## Major sperm protein (CELE_F21H7.5) in Caenorhabditis elegans

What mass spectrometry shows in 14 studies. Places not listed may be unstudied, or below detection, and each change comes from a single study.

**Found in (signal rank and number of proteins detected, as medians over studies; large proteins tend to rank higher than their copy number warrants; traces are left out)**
• whole body [rank 1500 of 5100 (4 studies, 1400 to 2400)]
• whole organism [rank 2100 of 4500 (5 studies, 1600 to 2500)]
• whole animal [rank 2400 of 5500 (2 studies, 2000 to 2800)]
• young adult [rank 3600 of 5400 (1 study)]

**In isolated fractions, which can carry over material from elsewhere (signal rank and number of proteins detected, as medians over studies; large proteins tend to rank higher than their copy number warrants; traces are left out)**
• whole animal, polysomes [rank 550 of 2900 (1 study)]
• whole animal, insoluble fraction [rank 770 of 3900 (1 study)]

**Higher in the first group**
• single whole adult Caenorhabditis elegans worms | adult day 10 vs adult day 5 | quantified only in Day 10 (n=10)
• polysome fraction of Caenorhabditis elegans | GCN1 mutant vs wild type, young | 1.7-fold (n=3)
• whole 4-day-old adult Caenorhabditis elegans EG1285 unc-47p::GFP GABAergic reporter worms | 200 µg/mL silica nanoparticles vs water mock control | 1.6-fold (n=6)

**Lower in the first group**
• insoluble protein aggregates from Caenorhabditis elegans | day 6 vs day 0, wild type | 3.4-fold (n=3)
• whole adult C. elegans worms | day 5 vs day 1 of adulthood, wild type | 5-fold (n=4)
• whole adult C. elegans worms | day 15 vs day 1 of adulthood, wild type | 1.6-fold (n=4)
• whole adult Caenorhabditis elegans worms fed E. coli HT115 | adult day 12 vs adult day 2, both control RNAi | quantified only in control day 2 (n=5)